**Plasma metabolites of iron-loaded mice after 8 Gy gamma irradiation**

Mice were loaded with iron by intravenous iron dextran, 50 mg of iron over two weeks, to mimic the iron overload of chronically transfused patients. They then received 8 Gy of total-body Cs-137 gamma irradiation in two fractions three hours apart, or none. Plasma was taken four days later and analysed by positive-mode LC-MS.

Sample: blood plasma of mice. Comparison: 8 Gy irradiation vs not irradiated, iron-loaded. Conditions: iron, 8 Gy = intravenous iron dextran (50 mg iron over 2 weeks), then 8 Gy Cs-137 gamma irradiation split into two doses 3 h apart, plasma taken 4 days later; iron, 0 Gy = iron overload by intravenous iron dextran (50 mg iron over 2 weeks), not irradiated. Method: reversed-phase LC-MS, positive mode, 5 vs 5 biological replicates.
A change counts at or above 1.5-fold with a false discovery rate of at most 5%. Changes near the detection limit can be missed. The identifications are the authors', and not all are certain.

Of 79 compounds compared, 1 was higher and 4 lower in “iron, 8 Gy” than in “iron, 0 Gy”.

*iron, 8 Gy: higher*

| molecule | fold change | replicates agreeing |
| --- | --- | --- |
| Cystine | 2-fold | 5/5 |

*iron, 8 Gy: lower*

| molecule | fold change | replicates agreeing |
| --- | --- | --- |
| IDP | 2.1-fold | 5/5 |
| Anthranilic acid | 1.9-fold | 5/5 |
| Taurine | 1.7-fold | 5/5 |
| Pyridoxal | 1.6-fold | 5/5 |

Cystine rises. Inosine diphosphate, anthranilic acid (a tryptophan metabolite), taurine and pyridoxal decline.